PA0364, Probable oxidoreductase, Pseudomonas aeruginosa

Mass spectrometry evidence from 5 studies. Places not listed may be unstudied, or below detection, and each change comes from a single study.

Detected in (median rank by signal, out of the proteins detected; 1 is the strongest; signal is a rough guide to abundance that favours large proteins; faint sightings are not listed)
* cultured cells (Pseudomonas aeruginosa with Pseudomonas phage WCHPA-P1); no. 1200 of 3400 (1 study)
* cultured cells; no. 2100 of 3800 (3 studies, 1300 to 2600)

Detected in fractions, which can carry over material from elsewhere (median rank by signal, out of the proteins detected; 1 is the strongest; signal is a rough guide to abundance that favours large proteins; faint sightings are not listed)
* cultured cells, culture medium; no. 110 of 440 (1 study)

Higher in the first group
* Pseudomonas aeruginosa PAO1 cells; 10 µM D3 vs DMSO: 2.2x (n=4)

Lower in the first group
* Pseudomonas aeruginosa clinical isolate LESB58 grown in cation-adjusted Mueller-Hinton broth; piperacillin (4 h) vs untreated 4 h control: 1.8x (n=4)